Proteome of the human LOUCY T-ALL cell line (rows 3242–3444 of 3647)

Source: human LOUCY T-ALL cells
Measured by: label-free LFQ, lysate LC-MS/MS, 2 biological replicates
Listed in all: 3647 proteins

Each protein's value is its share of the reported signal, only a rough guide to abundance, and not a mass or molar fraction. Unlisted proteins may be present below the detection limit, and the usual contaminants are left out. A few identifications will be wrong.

| Gene | Protein id | Protein name | Amount (ppm) |
| --- | --- | --- | --- |
| TRGC2/TRGC1 | P03986 | T cell receptor gamma constant 2 | 5.1 |
| CDCA7 | Q9BWT1 | Cell division cycle-associated protein 7 | 5.1 |
| CARD19 | Q96LW7 | Caspase recruitment domain-containing protein 19 | 5.1 |
| MND1 | Q9BWT6 | Meiotic nuclear division protein 1 homolog | 5.1 |
| STAT2 | P52630 | Signal transducer and activator of transcription 2 | 5 |
| MTA3 | Q9BTC8 | Metastasis-associated protein MTA3 | 5 |
| SOAT1 | P35610 | Sterol O-acyltransferase 1 | 5 |
| ARMCX3 | Q9UH62 | Armadillo repeat-containing X-linked protein 3 | 5 |
| CEP41 | Q9BYV8 | Centrosomal protein of 41 kDa | 5 |
| MRPS18B | Q9Y676 | Small ribosomal subunit protein mS40 | 5 |
| ACTR5 | Q9H9F9 | Actin-related protein 5 | 5 |
| TEX264 | Q9Y6I9 | Testis-expressed protein 264 | 5 |
| JADE3 | Q92613 | Protein Jade-3 | 5 |
| DSCC1 | Q9BVC3 | Sister chromatid cohesion protein DCC1 | 4.9 |
| NISCH | Q9Y2I1 | Nischarin | 4.9 |
| ANK3 | Q12955 | Ankyrin-3 | 4.9 |
| UAP1L1 | Q3KQV9 | UDP-N-acetylhexosamine pyrophosphorylase-like protein 1 | 4.9 |
| ARHGAP35 | Q9NRY4 | Rho GTPase-activating protein 35 | 4.9 |
| SPG21 | Q9NZD8 | Maspardin | 4.9 |
| GGPS1 | O95749 | Geranylgeranyl pyrophosphate synthase | 4.9 |
| ZWINT | O95229 | Outer kinetochore KNL1 complex subunit ZWINT | 4.9 |
| LRRFIP2 | Q9Y608 | Leucine-rich repeat flightless-interacting protein 2 | 4.8 |
| DDX54 | Q8TDD1 | ATP-dependent RNA helicase DDX54 | 4.8 |
| NMT2 | O60551 | Glycylpeptide N-tetradecanoyltransferase 2 | 4.8 |
| ICAM1 | P05362 | Intercellular adhesion molecule 1 | 4.8 |
| NARS2 | Q96I59 | Asparaginyl-tRNA synthetase | 4.8 |
| LSG1 | Q9H089 | Large subunit GTPase 1 homolog | 4.8 |
| RFXAP | O00287 | Regulatory factor X-associated protein | 4.8 |
| CISD1 | Q9NZ45 | CDGSH iron-sulfur domain-containing protein 1 | 4.8 |
| NLE1 | Q9NVX2 | Notchless protein homolog 1 | 4.7 |
| KIAA1143 | Q96AT1 | Uncharacterized protein KIAA1143 | 4.7 |
| RABGEF1 | Q9UJ41 | Rab5 GDP/GTP exchange factor | 4.7 |
| SMC6 | Q96SB8 | Structural maintenance of chromosomes protein 6 | 4.7 |
| RAMAC | Q9BTL3 | RNA guanine-N7 methyltransferase activating subunit | 4.6 |
| CMSS1 | Q9BQ75 | Protein CMSS1 | 4.6 |
| CDC123 | O75794 | Translation initiation factor eIF2 assembly protein | 4.6 |
| GOLGA2 | Q08379 | Golgin subfamily A member 2 | 4.6 |
| MRPS5 | P82675 | Small ribosomal subunit protein uS5m | 4.6 |
| ANKRD27 | Q96NW4 | Ankyrin repeat domain-containing protein 27 | 4.6 |
| ITPR2 | Q14571 | Inositol 1,4,5-trisphosphate-gated calcium channel ITPR2 | 4.6 |
| PAXBP1 | Q9Y5B6 | PAX3- and PAX7-binding protein 1 | 4.6 |
| SV2A | Q7L0J3 | Synaptic vesicle glycoprotein 2A | 4.6 |
| PDZD8 | Q8NEN9 | PDZ domain-containing protein 8 | 4.6 |
| DDX56 | Q9NY93 | Probable ATP-dependent RNA helicase DDX56 | 4.6 |
| LEMD2 | Q8NC56 | LEM domain-containing protein 2 | 4.6 |
| TIMELESS | Q9UNS1 | Protein timeless homolog | 4.6 |
| MPC2 | O95563 | Mitochondrial pyruvate carrier 2 | 4.6 |
| NDUFAF2 | Q8N183 | NADH dehydrogenase [ubiquinone] 1 alpha subcomplex assembly factor 2 | 4.6 |
| BAG4 | O95429 | BAG family molecular chaperone regulator 4 | 4.5 |
| PRF1 | P14222 | Perforin-1 | 4.5 |
| MIA3 | Q5JRA6 | Transport and Golgi organization protein 1 homolog | 4.5 |
| NFATC3 | Q12968 | Nuclear factor of activated T-cells, cytoplasmic 3 | 4.5 |
| MAX | P61244 | Protein max | 4.5 |
| NMI | Q13287 | N-myc-interactor | 4.5 |
| SMG9 | Q9H0W8 | Nonsense-mediated mRNA decay factor SMG9 | 4.5 |
| FLYWCH2/FLYWCH1 | Q96CP2 | FLYWCH family member 2 | 4.5 |
| CYLD | Q9NQC7 | Ubiquitin carboxyl-terminal hydrolase CYLD | 4.5 |
| CHD8 | Q9HCK8 | Chromodomain-helicase-DNA-binding protein 8 | 4.4 |
| RASA3 | Q14644 | Ras GTPase-activating protein 3 | 4.4 |
| LPCAT1 | Q8NF37 | Lysophosphatidylcholine acyltransferase 1 | 4.4 |
| ZNG1A/ZNG1B/ZNG1E/… | Q9BRT8 | Zinc-regulated GTPase metalloprotein activator 1A | 4.4 |
| EIF4ENIF1 | Q9NRA8 | Eukaryotic translation initiation factor 4E transporter | 4.4 |
| TPRN | Q4KMQ1 | Taperin | 4.4 |
| DERPC | P0CG12 | Decreased expression in renal and prostate cancer protein | 4.4 |
| MBOAT2 | Q6ZWT7 | Membrane-bound glycerophospholipid O-acyltransferase 2 | 4.4 |
| AKAP9 | Q99996 | A-kinase anchor protein 9 | 4.3 |
| SCARB2 | Q14108 | Lysosome membrane protein 2 | 4.3 |
| ITSN2 | Q9NZM3 | Intersectin-2 | 4.3 |
| FN3KRP | Q9HA64 | Ketosamine-3-kinase | 4.3 |
| GHDC | Q8N2G8 | GH3 domain-containing protein | 4.3 |
| LUC7L | Q9NQ29 | Putative RNA-binding protein Luc7-like 1 | 4.3 |
| TIMMDC1 | Q9NPL8 | Complex I assembly factor TIMMDC1, mitochondrial | 4.3 |
| RIOK1 | Q9BRS2 | Serine/threonine-protein kinase RIO1 | 4.3 |
| TMA7 | Q9Y2S6 | Translation machinery-associated protein 7 | 4.2 |
| LMO2 | P25791 | Rhombotin-2 | 4.2 |
| LIMD1 | Q9UGP4 | LIM domain-containing protein 1 | 4.2 |
| TTK | P33981 | Dual specificity protein kinase TTK | 4.2 |
| SGF29 | Q96ES7 | SAGA-associated factor 29 | 4.2 |
| MRPL19 | P49406 | Large ribosomal subunit protein bL19m | 4.2 |
| INPP5K | Q9BT40 | Inositol polyphosphate 5-phosphatase K | 4.2 |
| RCHY1 | Q96PM5 | RING finger and CHY zinc finger domain-containing protein 1 | 4.2 |
| ARID3B | Q8IVW6 | AT-rich interactive domain-containing protein 3B | 4.2 |
| SKP2 | Q13309 | S-phase kinase-associated protein 2 | 4.2 |
| MMTAG2 | Q9BU76 | Multiple myeloma tumor-associated protein 2 | 4.2 |
| SELENOO | Q9BVL4 | Protein adenylyltransferase SelO, mitochondrial | 4.2 |
| RNF167 | Q9H6Y7 | E3 ubiquitin-protein ligase RNF167 | 4.2 |
| VKORC1L1 | Q8N0U8 | Vitamin K epoxide reductase complex subunit 1-like protein 1 | 4.2 |
| CDS2 | O95674 | Phosphatidate cytidylyltransferase 2 | 4.2 |
| KIF23 | Q02241 | Kinesin-like protein KIF23 | 4.1 |
| EMC7 | Q9NPA0 | Endoplasmic reticulum membrane protein complex subunit 7 | 4.1 |
| FAM221A | A4D161 | Protein FAM221A | 4.1 |
| CXXC1 | Q9P0U4 | CXXC-type zinc finger protein 1 | 4.1 |
| GOSR2 | O14653 | Golgi SNAP receptor complex member 2 | 4.1 |
| APOO | Q9BUR5 | MICOS complex subunit MIC26 | 4.1 |
| PEX11B | O96011 | Peroxisomal membrane protein 11B | 4.1 |
| DMD | P11532 | Dystrophin | 4.1 |
| TNRC6B | Q9UPQ9 | Trinucleotide repeat-containing gene 6B protein | 4.1 |
| ATL2 | Q8NHH9 | Atlastin-2 | 4.1 |
| FER/FES | P16591 | Tyrosine-protein kinase Fer | 4.1 |
| COMMD4 | Q9H0A8 | COMM domain-containing protein 4 | 4.1 |
| DDX52 | Q9Y2R4 | Probable ATP-dependent RNA helicase DDX52 | 4 |
| ITPK1 | Q13572 | Inositol-tetrakisphosphate 1-kinase | 4 |
| SLC25A40 | Q8TBP6 | Mitochondrial glutathione transporter SLC25A40 | 4 |
| FNBP4 | Q8N3X1 | Formin-binding protein 4 | 4 |
| TSPAN13 | O95857 | Tetraspanin-13 | 4 |
| S100A10 | P60903 | Protein S100-A10 | 4 |
| EHHADH | Q08426 | Peroxisomal bifunctional enzyme | 4 |
| ANO6 | Q4KMQ2 | Anoctamin-6 | 4 |
| ELOVL1 | Q9BW60 | Very long chain fatty acid elongase 1 | 4 |
| GOLGA4 | Q13439 | Golgin subfamily A member 4 | 3.9 |
| FIS1 | Q9Y3D6 | Mitochondrial fission 1 protein | 3.9 |
| PARP14 | Q460N5 | Protein mono-ADP-ribosyltransferase PARP14 | 3.9 |
| RAI14 | Q9P0K7 | Ankycorbin | 3.9 |
| SIRT1 | Q96EB6 | NAD-dependent protein deacetylase sirtuin-1 | 3.9 |
| TELO2 | Q9Y4R8 | Telomere length regulation protein TEL2 homolog | 3.9 |
| MAP2K3 | P46734 | Dual specificity mitogen-activated protein kinase kinase 3 | 3.9 |
| UPF3B | Q9BZI7 | Regulator of nonsense transcripts 3B | 3.9 |
| CAMK2D | Q13557 | Calcium/calmodulin-dependent protein kinase type II subunit delta | 3.9 |
| SIKE1 | Q9BRV8 | Suppressor of IKBKE 1 | 3.9 |
| OIP5 | O43482 | Protein Mis18-beta | 3.9 |
| RAB32/RAB29/RAB38 | Q13637 | Ras-related protein Rab-32 | 3.8 |
| NUB1 | Q9Y5A7 | NEDD8 ultimate buster 1 | 3.8 |
| BCL11B | Q9C0K0 | B-cell lymphoma/leukemia 11B | 3.8 |
| BLOC1S1 | P78537 | Biogenesis of lysosome-related organelles complex 1 subunit 1 | 3.8 |
| SEC62 | Q99442 | Translocation protein SEC62 | 3.8 |
| ELF2 | Q15723 | ETS-related transcription factor Elf-2 | 3.8 |
| DCAF8 | Q5TAQ9 | DDB1- and CUL4-associated factor 8 | 3.8 |
| VPS51 | Q9UID3 | Vacuolar protein sorting-associated protein 51 homolog | 3.8 |
| TUBB4A | P04350 | Tubulin beta-4A chain | 3.8 |
| DAP3 | P51398 | Small ribosomal subunit protein mS29 | 3.8 |
| TSPAN14 | Q8NG11 | Tetraspanin-14 | 3.8 |
| PRKAR2B | P31323 | cAMP-dependent protein kinase type II-beta regulatory subunit | 3.8 |
| MAZ | P56270 | Myc-associated zinc finger protein | 3.8 |
| SDE2 | Q6IQ49 | Splicing regulator SDE2 | 3.8 |
| FDXR | P22570 | NADPH:adrenodoxin oxidoreductase, mitochondrial | 3.8 |
| NSD3 | Q9BZ95 | Histone-lysine N-methyltransferase NSD3 | 3.8 |
| ANLN | Q9NQW6 | Anillin | 3.8 |
| POLR3E | Q9NVU0 | DNA-directed RNA polymerase III subunit RPC5 | 3.7 |
| CEBPG | P53567 | CCAAT/enhancer-binding protein gamma | 3.7 |
| ACTR10 | Q9NZ32 | Actin-related protein 10 | 3.7 |
| DGUOK | Q16854 | Deoxyguanosine kinase, mitochondrial | 3.7 |
| NDUFV3 | P56181 | NADH dehydrogenase [ubiquinone] flavoprotein 3, mitochondrial | 3.7 |
| PMF1 | Q6P1K2 | Polyamine-modulated factor 1 | 3.7 |
| TFAP4 | Q01664 | Transcription factor AP-4 | 3.7 |
| HAX1 | O00165 | HCLS1-associated protein X-1 | 3.7 |
| NDE1/NDEL1 | Q9NXR1 | Nuclear distribution protein nudE homolog 1 | 3.6 |
| GPC4 | O75487 | Glypican-4 | 3.6 |
| ELOA | Q14241 | Elongin-A | 3.6 |
| GLA | P06280 | Alpha-galactosidase A | 3.6 |
| LTN1 | O94822 | E3 ubiquitin-protein ligase listerin | 3.6 |
| GUSB | P08236 | Beta-glucuronidase | 3.6 |
| VPS45 | Q9NRW7 | Vacuolar protein sorting-associated protein 45 | 3.6 |
| C4A/C4B | P0C0L4 | Complement C4-A | 3.6 |
| CDYL/CDY1/CDY2A | Q9Y232 | Chromodomain Y-like protein | 3.6 |
| TMEM214 | Q6NUQ4 | Transmembrane protein 214 | 3.6 |
| CTSA | P10619 | Lysosomal protective protein | 3.6 |
| ZMYND11 | Q15326 | Zinc finger MYND domain-containing protein 11 | 3.6 |
| TBC1D13 | Q9NVG8 | TBC1 domain family member 13 | 3.6 |
| URI1 | O94763 | Unconventional prefoldin RPB5 interactor 1 | 3.5 |
| WASHC5 | Q12768 | WASH complex subunit 5 | 3.5 |
| TMEM106B | Q9NUM4 | Transmembrane protein 106B | 3.5 |
| KDM4A | O75164 | Lysine-specific demethylase 4A | 3.5 |
| SIRT5 | Q9NXA8 | NAD-dependent protein deacylase sirtuin-5, mitochondrial | 3.5 |
| NT5C3A | Q9H0P0 | Cytosolic 5'-nucleotidase 3A | 3.5 |
| NLRX1 | Q86UT6 | NLR family member X1 | 3.5 |
| GTSE1 | Q9NYZ3 | G2 and S phase-expressed protein 1 | 3.4 |
| TMEM30A | Q9NV96 | Cell cycle control protein 50A | 3.4 |
| INTS2 | Q9H0H0 | Integrator complex subunit 2 | 3.4 |
| RNF168 | Q8IYW5 | E3 ubiquitin-protein ligase RNF168 | 3.4 |
| MIS12 | Q9H081 | Protein MIS12 homolog | 3.4 |
| RAB4A | P20338 | Ras-related protein Rab-4A | 3.4 |
| H1-0 | P07305 | Histone H1.0 | 3.4 |
| PBX2/PBX1/PBX3/… | P40425 | Pre-B-cell leukemia transcription factor 2 | 3.4 |
| NOC4L | Q9BVI4 | Nucleolar complex protein 4 homolog | 3.4 |
| SPECC1 | Q5M775 | Cytospin-B | 3.4 |
| BPNT2 | Q9NX62 | Golgi-resident adenosine 3',5'-bisphosphate 3'-phosphatase | 3.4 |
| PLS3 | P13797 | Plastin-3 | 3.4 |
| SLC35E1 | Q96K37 | Solute carrier family 35 member E1 | 3.4 |
| UBR1 | Q8IWV7 | E3 ubiquitin-protein ligase UBR1 | 3.4 |
| PIP4P1/PIP4P2 | Q86T03 | Type 1 phosphatidylinositol 4,5-bisphosphate 4-phosphatase | 3.3 |
| ABLIM1 | O14639 | Actin-binding LIM protein 1 | 3.3 |
| ACTMAP | Q5BKX5 | Actin maturation protease | 3.3 |
| PHF20L1 | A8MW92 | PHD finger protein 20-like protein 1 | 3.3 |
| COG7 | P83436 | Conserved oligomeric Golgi complex subunit 7 | 3.3 |
| MMS22L | Q6ZRQ5 | Protein MMS22-like | 3.3 |
| YEATS4 | O95619 | YEATS domain-containing protein 4 | 3.3 |
| NUMB/NUMBL | P49757 | Protein numb homolog | 3.3 |
| SVIL | O95425 | Supervillin | 3.3 |
| MIOS | Q9NXC5 | GATOR2 complex protein MIOS | 3.3 |
| FUT8 | Q9BYC5 | Alpha-(1,6)-fucosyltransferase | 3.2 |
| ATE1 | O95260 | Arginyl-tRNA--protein transferase 1 | 3.2 |
| PIKFYVE | Q9Y2I7 | 1-phosphatidylinositol 3-phosphate 5-kinase | 3.2 |
| MAP4K5/MAP4K3 | Q9Y4K4 | Mitogen-activated protein kinase kinase kinase kinase 5 | 3.2 |
| FHOD1 | Q9Y613 | FH1/FH2 domain-containing protein 1 | 3.2 |
| KANSL3 | Q9P2N6 | KAT8 regulatory NSL complex subunit 3 | 3.2 |
| NEMF | O60524 | Ribosome quality control complex subunit NEMF | 3.2 |
| ARID1B | Q8NFD5 | AT-rich interactive domain-containing protein 1B | 3.1 |
| PIGU | Q9H490 | GPI-anchor transamidase component PIGU | 3.1 |
| CLK3 | P49761 | Dual specificity protein kinase CLK3 | 3.1 |
| ZNF148 | Q9UQR1 | Zinc finger protein 148 | 3.1 |
| CSNK1G2/CSNK1G3 | P78368 | Casein kinase I isoform gamma-2 | 3.1 |
| CRBN | Q96SW2 | Protein cereblon | 3.1 |
| TRAPPC1 | Q9Y5R8 | Trafficking protein particle complex subunit 1 | 3.1 |